Chlamydomonas reinhardtii CHLRE_07g337650v5 – Pyruvate dehydrogenase E1 component subunit alpha

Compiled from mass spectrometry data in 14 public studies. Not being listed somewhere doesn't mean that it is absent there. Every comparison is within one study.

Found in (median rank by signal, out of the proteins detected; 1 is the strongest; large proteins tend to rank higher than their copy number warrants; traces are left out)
- cultured cells | rank 560 of 2600 (13 studies, middle half 470 to 700)

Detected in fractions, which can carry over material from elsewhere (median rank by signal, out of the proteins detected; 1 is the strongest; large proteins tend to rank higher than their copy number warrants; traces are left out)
- cultured cells, mitochondria | rank 43 of 600 (1 study)
- cultured cells, thylakoids | rank 520 of 2200 (1 study)